## VIT_18s0001g13430 – Coatomer subunit alpha, Vitis vinifera

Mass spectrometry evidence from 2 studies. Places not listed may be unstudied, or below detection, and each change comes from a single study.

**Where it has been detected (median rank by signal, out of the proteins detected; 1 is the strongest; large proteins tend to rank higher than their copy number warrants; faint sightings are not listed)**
  young leaf: #400 of 2400 (1 study)
  young leaf (Vitis vinifera with Grapevine red blotch virus): #430 of 2400 (1 study)
  berry mesocarp: #640 of 1400 (1 study)
  leaf (Vitis vinifera with Grapevine red blotch virus): #1500 of 3000 (1 study)
  leaf: #1700 of 2900 (1 study)

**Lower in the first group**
  berry mesocarp of Niagara Rosada grapevine; post-veraison vs pre-veraison: 2.2× (n=3)